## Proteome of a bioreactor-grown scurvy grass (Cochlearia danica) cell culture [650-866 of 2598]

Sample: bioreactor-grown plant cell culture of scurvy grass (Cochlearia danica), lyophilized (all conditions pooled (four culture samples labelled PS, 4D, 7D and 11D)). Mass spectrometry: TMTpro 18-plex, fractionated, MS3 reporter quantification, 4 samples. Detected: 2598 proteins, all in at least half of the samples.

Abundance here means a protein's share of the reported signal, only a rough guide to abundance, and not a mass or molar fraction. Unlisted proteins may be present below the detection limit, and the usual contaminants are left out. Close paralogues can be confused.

• GWD1, Alpha-glucan water dikinase 1, chloroplastic [Q9SAC6]	450 ppm
• At1g77710, Ubiquitin-fold modifier 1 [Q9CA23]	450 ppm
• TOM20-2, Mitochondrial import receptor subunit TOM20-2 [P82873]	450 ppm
• PKP3, Plastidial pyruvate kinase 3, chloroplastic [Q93Z53]	440 ppm
• MDAR5, Monodehydroascorbate reductase, chloroplastic/mitochondrial [P92947]	440 ppm
• PFD6, Prefoldin subunit 6 [Q2HIK4]	440 ppm
• TUBB1, Tubulin beta-1 chain [P12411]	440 ppm
• SMU1, Suppressor of mec-8 and unc-52 protein homolog 1 [Q8W117]	440 ppm
• At3g02760, Histidine--tRNA ligase, cytoplasmic [F4IYF8]	440 ppm
• SAMC1, S-adenosylmethionine carrier 1, chloroplastic/mitochondrial [Q94AG6]	440 ppm
• GC6, Golgin candidate 6 [B0F9L4]	440 ppm
• RPN9A, 26S proteasome non-ATPase regulatory subunit 13 homolog A [Q8RWF0]	440 ppm
• SKIP, SNW/SKI-interacting protein [O80653]	440 ppm
• ALY1, THO complex subunit 4A [Q8L773]	440 ppm
• PES, Pescadillo homolog [Q9LYK7]	440 ppm
• DAPB2, 4-hydroxy-tetrahydrodipicolinate reductase 2, chloroplastic [Q8LB01]	440 ppm
• PAB8, Polyadenylate-binding protein 8 [Q9FXA2]	440 ppm
• ENO3, Cytosolic enolase 3 [Q9ZW34]	440 ppm
• RPL9B, Large ribosomal subunit protein uL6z/uL6y [P49209]	440 ppm
• OXP1, 5-oxoprolinase 1 [Q9FIZ7]	440 ppm
• RABG3A, Ras-related protein RABG3a [Q948K8]	440 ppm
• EHD1, EH domain-containing protein 1 [Q94CF0]	430 ppm
• SDH5, Succinate dehydrogenase subunit 5, mitochondrial [Q9SX77]	430 ppm
• PNP2, Polyribonucleotide nucleotidyltransferase 2, mitochondrial [Q9S7G6]	430 ppm
• At2g37500, Arginine biosynthesis bifunctional protein ArgJ, chloroplastic [Q9ZUR7]	430 ppm
• POLD1, DNA polymerase delta catalytic subunit [Q9LVN7]	430 ppm
• SRK2A, Serine/threonine-protein kinase SRK2A [P43291]	430 ppm
• TIM9, Mitochondrial import inner membrane translocase subunit TIM9 [Q9XGX9]	430 ppm
• RGGB, RGG repeats nuclear RNA binding protein B [O23593]	430 ppm
• At4g38890, tRNA-dihydrouridine(47) synthase [NAD(P)(+)]-like [Q9T0J6]	430 ppm
• CLPR4, ATP-dependent Clp protease proteolytic subunit-related protein 4, chloroplastic [Q8LB10]	430 ppm
• PRP31, U4/U6 small nuclear ribonucleoprotein Prp31 homolog [Q8RXN6]	430 ppm
• RPN10, 26S proteasome non-ATPase regulatory subunit 4 homolog [P55034]	430 ppm
• HSP70-2, Heat shock 70 kDa protein 2 [P22954]	430 ppm
• CPX1, Coproporphyrinogen-III oxidase 1, chloroplastic [Q9LR75]	430 ppm
• MCM3, DNA replication licensing factor MCM3 [Q9FL33]	430 ppm
• ASN3, Asparagine synthetase [glutamine-hydrolyzing] 3 [Q9LFU1]	430 ppm
• GLDH, L-galactono-1,4-lactone dehydrogenase, mitochondrial [Q9SU56]	430 ppm
• At5g48970, Mitochondrial thiamine diphosphate carrier 2 [Q9FI73]	430 ppm
• CAD9, Probable cinnamyl alcohol dehydrogenase 9 [P42734]	430 ppm
• ACR12, ACT domain-containing protein ACR12 [Q9LZ23]	420 ppm
• P49310, Glycine-rich RNA-binding protein GRP1A from Sinapis alba	420 ppm
• EIF4B1, Eukaryotic translation initiation factor 4B1 [Q9LIN5]	420 ppm
• OOP, Organellar oligopeptidase A, chloroplastic/mitochondrial [Q94AM1]	420 ppm
• ISPG, 4-hydroxy-3-methylbut-2-en-1-yl diphosphate synthase (ferredoxin), chloroplastic [F4K0E8]	420 ppm
• BPA1, Binding partner of ACD11 1 [Q9LFD5]	420 ppm
• KEU, SNARE-interacting protein KEULE [Q9C5X3]	420 ppm
• RH27, DEAD-box ATP-dependent RNA helicase 27 [Q9SB89]	420 ppm
• NBP35, Cytosolic Fe-S cluster assembly factor NBP35 [Q8H1Q2]	420 ppm
• NUG2, Nuclear/nucleolar GTPase 2 [Q9C923]	420 ppm
• At2g37230, Large ribosomal subunit protein mL102 (rPPR5) [Q9ZUU3]	420 ppm
• ARL8B, ADP-ribosylation factor-like protein 8b [Q93Y31]	420 ppm
• CLPS3, Protein CLP1 homolog [Q9SR06]	420 ppm
• RPA2A, Replication protein A 32 kDa subunit A [Q9ZQ19]	420 ppm
• CYP19-4, Peptidyl-prolyl cis-trans isomerase CYP19-4 [Q8LDP4]	420 ppm
• CLPT1, ATP-dependent Clp protease ATP-binding subunit CLPT1, chloroplastic [Q93WL3]	420 ppm
• At4g02580, NADH dehydrogenase [ubiquinone] flavoprotein 2, mitochondrial [O22769]	420 ppm
• At3g59480, Probable fructokinase-4 [Q9M1B9]	420 ppm
• FER3, Ferritin-3, chloroplastic [Q9LYN2]	420 ppm
• RH7, DEAD-box ATP-dependent RNA helicase 7 [Q39189]	420 ppm
• At1g50920, Nucleolar GTP-binding protein 1 [Q9C6I8]	420 ppm
• PRP39-1, Pre-mRNA-processing factor 39-1 [Q93ZR3]	420 ppm
• FPP6, Filament-like plant protein 6 [Q9C698]	410 ppm
• CAC2, Biotin carboxylase, chloroplastic [O04983]	410 ppm
• RPL10AA, Large ribosomal subunit protein uL1z [Q8VZB9]	410 ppm
• ACS, Acetyl-coenzyme A synthetase, chloroplastic/glyoxysomal [B9DGD6]	410 ppm
• NAP1;3, Nucleosome assembly protein 1;3 [Q94K07]	410 ppm
• CCR1, Cinnamoyl-CoA reductase 1 [Q9S9N9]	410 ppm
• At4g27130, Protein translation factor SUI1 homolog 1 [P41568]	410 ppm
• RAD52-1, DNA repair RAD52-like protein 1, mitochondrial [Q9FVV7]	410 ppm
• ACA2, Calcium-transporting ATPase 2, plasma membrane-type [O81108]	410 ppm
• DDB1A, DNA damage-binding protein 1a [Q9M0V3]	410 ppm
• DHAD, Dihydroxy-acid dehydratase, chloroplastic [Q9LIR4]	410 ppm
• At1g52740, Probable histone H2A variant 3 [Q9C944]	410 ppm
• VPS29, Vacuolar protein sorting-associated protein 29 [Q9STT2]	410 ppm
• ATP4, ATP synthase protein MI25 [Q04613]	410 ppm
• GLPK, Glycerol kinase [Q9M8L4]	400 ppm
• RPL13D, Large ribosomal subunit protein eL13x [Q9FF90]	400 ppm
• GSTF3, Glutathione S-transferase F3 [Q9SLM6]	400 ppm
• SSL3, Protein STRICTOSIDINE SYNTHASE-LIKE 3 [Q8VWF6]	400 ppm
• PIN1, Peptidyl-prolyl cis-trans isomerase Pin1 [Q9SL42]	400 ppm
• KO, Ent-kaurene oxidase, chloroplastic [Q93ZB2]	400 ppm
• RPL37B, Large ribosomal subunit protein eL37y [Q43292]	400 ppm
• GRP10, Glycine-rich RNA-binding protein 10 [Q05966] from Brassica napus	400 ppm
• UBP6, Ubiquitin carboxyl-terminal hydrolase 6 [Q949Y0]	400 ppm
• TUBB9, Tubulin beta-9 chain [P29517]	400 ppm
• ARP7, Actin-related protein 7 [Q8L4Y5]	400 ppm
• VDAC4, Mitochondrial outer membrane protein porin 4 [Q9FKM2]	400 ppm
• DOT2, SART-1 family protein DOT2 [Q9LFE0]	400 ppm
• PUMP1, Mitochondrial uncoupling protein 1 [O81845]	400 ppm
• O23735, Cysteine synthase from Brassica juncea	400 ppm
• CPK3, Calcium-dependent protein kinase 3 [Q42479]	400 ppm
• AIP1-1, Actin-interacting protein 1-1 [Q9ZU34]	400 ppm
• At1g14650, Probable splicing factor 3A subunit 1 [Q8RXF1]	400 ppm
• BIG, Auxin transport protein BIG [Q9SRU2]	390 ppm
• NRS/ER, Bifunctional dTDP-4-dehydrorhamnose 3,5-epimerase/dTDP-4-dehydrorhamnose reductase [Q9LQ04]	390 ppm
• At1g05910, ATPase family AAA domain-containing protein At1g05910 [F4IAE9]	390 ppm
• NRPE1, DNA-directed RNA polymerase V subunit 1 [Q5D869]	390 ppm
• KIN14J, Kinesin-like protein KIN-14J [B3H6Z8]	390 ppm
• PRXQ, Peroxiredoxin Q, chloroplastic [Q9LU86]	390 ppm
• HEMB1, Delta-aminolevulinic acid dehydratase 1, chloroplastic [Q9SFH9]	390 ppm
• FLOT3, Flotillin-like protein 3 [Q9LV90]	390 ppm
• CLB, Calcium-dependent lipid-binding protein [Q9LEX1]	390 ppm
• PARP1, Poly [ADP-ribose] polymerase 1 [Q9ZP54]	390 ppm
• VPS32.2, Vacuolar protein sorting-associated protein 32 homolog 2 [Q9SZE4]	390 ppm
• At1g31730, AP-4 complex subunit epsilon [Q8L7A9]	390 ppm
• MSAMS2, S-adenosylmethionine synthase 2 [Q9FUZ1] from Brassica juncea	390 ppm
• ADK2, Adenylate kinase 3 [Q9FK35]	390 ppm
• NUP93A, Nuclear pore complex protein NUP93A [O22224]	390 ppm
• BRR2B, DExH-box ATP-dependent RNA helicase DExH13 [O48534]	380 ppm
• EMB2360, Glutathione reductase, chloroplastic [P42770]	380 ppm
• DHS2, Phospho-2-dehydro-3-deoxyheptonate aldolase 2, chloroplastic [Q00218]	380 ppm
• PME3, Pectinesterase/pectinesterase inhibitor 3 [O49006]	380 ppm
• LTPG11, Non-specific lipid transfer protein GPI-anchored 11 [Q9ZQI8]	380 ppm
• FSD1, Superoxide dismutase [Fe] 1, chloroplastic [P21276]	380 ppm
• ASPG1, Protein ASPARTIC PROTEASE IN GUARD CELL 1 [Q9LS40]	380 ppm
• CYP98A3, Cytochrome P450 98A3 [O22203]	380 ppm
• RD21B, Probable cysteine protease RD21B [Q9FMH8]	380 ppm
• VAMP722, Vesicle-associated membrane protein 722 [P47192]	380 ppm
• AGO2, Protein argonaute 2 [Q9SHF3]	380 ppm
• ASP3, Aspartate aminotransferase 3, chloroplastic [P46644]	380 ppm
• EOL1, Protein ENHANCER OF LHP1 1 [F4JF14]	380 ppm
• CYC1-1, Cytochrome c1 1, heme protein, mitochondrial [Q9LK29]	380 ppm
• TOP6B, DNA topoisomerase 6 subunit B [Q9C5V6]	380 ppm
• HSP70-3, Heat shock 70 kDa protein 3 [O65719]	380 ppm
• CKA4, Casein kinase II subunit alpha-4, chloroplastic [O64816]	380 ppm
• DDL, FHA domain-containing protein DDL [Q8W4D8]	380 ppm
• NUP54, Nuclear pore complex protein NUP54 [Q8GYF7]	370 ppm
• RABA4A, Ras-related protein RABA4a [Q9FJN8]	370 ppm
• MNS3, Mannosyl-oligosaccharide 1,2-alpha-mannosidase MNS3 [Q93Y37]	370 ppm
• HIR1, Hypersensitive-induced response protein 1 [Q9FM19]	370 ppm
• At5g58410, E3 ubiquitin-protein ligase listerin [Q9FGI1]	370 ppm
• HSP70-9, Heat shock 70 kDa protein 9, mitochondrial [Q8GUM2]	370 ppm
• At5g19150, ATP-dependent (S)-NAD(P)H-hydrate dehydratase [Q94AF2]	370 ppm
• ORRM2, Organelle RRM domain-containing protein 2, mitochondrial [Q9FIU6]	370 ppm
• HSP90-4, Heat shock protein 90-4 [O03986]	370 ppm
• PFD2, Prefoldin subunit 2 [Q9LJ98]	370 ppm
• AMC4, Metacaspase-4 [O64517]	370 ppm
• XTH24, Xyloglucan endotransglucosylase/hydrolase protein 24 [P24806]	370 ppm
• MBF1B, Multiprotein-bridging factor 1b [Q9LXT3]	370 ppm
• VHA-F, V-type proton ATPase subunit F [Q9ZQX4]	370 ppm
• GAD2, Glutamate decarboxylase 2 [Q42472]	370 ppm
• ND2, NADH-ubiquinone oxidoreductase chain 2 [O05000]	360 ppm
• GET3C, ATPase GET3C [Q5XF80]	360 ppm
• GRIP, Protein GRIP [Q8S2T0]	360 ppm
• ABCF3, ABC transporter F family member 3 [Q8H0V6]	360 ppm
• BETAA-AD, Beta-adaptin-like protein A [Q9LDK9]	360 ppm
• DRP3A, Dynamin-related protein 3A [Q8S944]	360 ppm
• SPP1, Probable sucrose-phosphatase 1 [Q9C8J4]	360 ppm
• Mge2, GrpE protein homolog 2, mitochondrial [Q8LB47]	360 ppm
• SWA1, Protein SLOW WALKER 1 [O82266]	360 ppm
• PUR5, Phosphoribosylformylglycinamidine cyclo-ligase, chloroplastic [Q05728]	360 ppm
• FTSZ1, Cell division protein FtsZ homolog 1, chloroplastic [Q42545]	360 ppm
• HISN1A, ATP phosphoribosyltransferase 1, chloroplastic [Q9S762]	360 ppm
• PBF1, Proteasome subunit beta type-1 [P42742]	360 ppm
• RHD3, Protein ROOT HAIR DEFECTIVE 3 [P93042]	350 ppm
• P27818, Acetolactate synthase 1, chloroplastic from Brassica napus	350 ppm
• PBE2, Proteasome subunit beta type-5-B [Q9LIP2]	350 ppm
• RPN8A, 26S proteasome non-ATPase regulatory subunit 7 homolog A [O24412]	350 ppm
• PAP3, Plastid lipid-associated protein 3, chloroplastic [Q94KU5] from Brassica campestris	350 ppm
• BAS1, 2-Cys peroxiredoxin BAS1, chloroplastic [Q96291]	350 ppm
• GSTF8, Glutathione S-transferase F8, chloroplastic [Q96266]	350 ppm
• SEC6, Exocyst complex component SEC6 [Q94AI6]	350 ppm
• PNC2, Peroxisomal adenine nucleotide carrier 2 [Q8VZS0]	350 ppm
• GH3.17, Indole-3-acetic acid-amido synthetase GH3.17 [Q9FZ87]	350 ppm
• ERF1-2, Eukaryotic peptide chain release factor subunit 1-2 [Q9LPV8]	350 ppm
• DIM, Delta(24)-sterol reductase [Q39085]	350 ppm
• RPN12B, Putative 26S proteasome non-ATPase regulatory subunit 8 homolog B [Q9FHY0]	350 ppm
• BGLU15, Beta-glucosidase 15 [O64879]	350 ppm
• SYD, Chromatin structure-remodeling complex protein SYD [F4IHS2]	350 ppm
• GLTP1, Glycolipid transfer protein 1 [O22797]	350 ppm
• HIR2, Hypersensitive-induced response protein 2 [Q9CAR7]	350 ppm
• NOP2A, 25S rRNA (cytosine-C(5))-methyltransferase NOP2A [Q9FG73]	350 ppm
• SRP-54C, Signal recognition particle subunit SRP54 3 [P49967]	340 ppm
• At5g18800, NADH dehydrogenase [ubiquinone] 1 alpha subcomplex subunit 8-B [Q8LGE7]	340 ppm
• TMN12, Transmembrane 9 superfamily member 12 [F4JRE0]	340 ppm
• RH11, DEAD-box ATP-dependent RNA helicase 11 [Q8LA13]	340 ppm
• HDA19, Histone deacetylase 19 [O22446]	340 ppm
• At5g22880, Histone H2B.10 [Q9FFC0]	340 ppm
• CPN60B1, Chaperonin 60 subunit beta 1, chloroplastic [P21240]	340 ppm
• TIM10, Mitochondrial import inner membrane translocase subunit TIM10 [Q9ZW33]	340 ppm
• LYSA2, Diaminopimelate decarboxylase 2, chloroplastic [Q94A94]	340 ppm
• EIF4B2, Eukaryotic translation initiation factor 4B2 [Q9SAD7]	340 ppm
• GLN1-4, Glutamine synthetase cytosolic isozyme 1-4 [Q9FMD9]	340 ppm
• BSL2, Serine/threonine-protein phosphatase BSL2 [Q9SJF0]	340 ppm
• APS1, ATP sulfurylase 1, chloroplastic [Q9LIK9]	340 ppm
• VHA-H, V-type proton ATPase subunit H [Q9LX65]	340 ppm
• HEMC, Porphobilinogen deaminase, chloroplastic [Q43316]	340 ppm
• At4g26870, Aspartate--tRNA ligase 1, cytoplasmic [Q8H104]	340 ppm
• DRP2B, Dynamin-2B [Q9LQ55]	340 ppm
• NMT1, Phosphoethanolamine N-methyltransferase 1 [Q9FR44]	340 ppm
• ABCG11, ABC transporter G family member 11 [Q8RXN0]	340 ppm
• LACS8, Long chain acyl-CoA synthetase 8 [Q9SJD4]	340 ppm
• PRP38, Pre-mRNA-splicing factor 38 [Q8LB54]	340 ppm
• VHA-G2, V-type proton ATPase subunit G2 [O82629]	340 ppm
• At5g56900, Zinc finger CCCH domain-containing protein 64 [Q84WU9]	340 ppm
• VCS, Enhancer of mRNA-decapping protein 4 [Q9LTT8]	340 ppm
• RFC1, Replication factor C subunit 1 [Q9C587]	340 ppm
• SFGH, S-formylglutathione hydrolase [Q8LAS8]	340 ppm
• APUM6, Pumilio homolog 6, chloroplastic [Q9C5E7]	340 ppm
• EXL2, Protein EXORDIUM-like 2 [Q9FE06]	340 ppm
• PFP-ALPHA1, Pyrophosphate--fructose 6-phosphate 1-phosphotransferase subunit alpha 1 [Q9SYP2]	340 ppm
• NAD7, NADH dehydrogenase [ubiquinone] iron-sulfur protein 2 [P93306]	340 ppm
• RPL7AA, Large ribosomal subunit protein eL8z [P49692]	340 ppm
• UCH2, Ubiquitin carboxyl-terminal hydrolase 2 [O04482]	330 ppm
• CUL4, Cullin-4 [Q8LGH4]	330 ppm
• AAC2, ADP,ATP carrier protein 2, mitochondrial [P40941]	330 ppm
• At4g17830, Acetylornithine deacetylase [Q9C5C4]	330 ppm
• SEC3A, Exocyst complex component SEC3A [Q9SX85]	330 ppm
• RABA1A, Ras-related protein RABA1a [P28185]	330 ppm
• At1g30230, Elongation factor 1-delta 1 [P48006]	330 ppm
• GPAT4, Glycerol-3-phosphate 2-O-acyltransferase 4 [Q9LMM0]	330 ppm
• IAMT1, Indole-3-acetate O-methyltransferase 1 [Q9FLN8]	330 ppm
• OEP24B, Outer envelope pore protein 24B, chloroplastic [Q8H0Y1]	330 ppm
• FKBP15-2, Peptidyl-prolyl cis-trans isomerase FKBP15-2 [Q38936]	330 ppm
• HDH, Histidinol dehydrogenase, chloroplastic [P24226] from Brassica oleracea	330 ppm
• TIM44-2, Mitochondrial import inner membrane translocase subunit TIM44-2 [Q5XF06]	330 ppm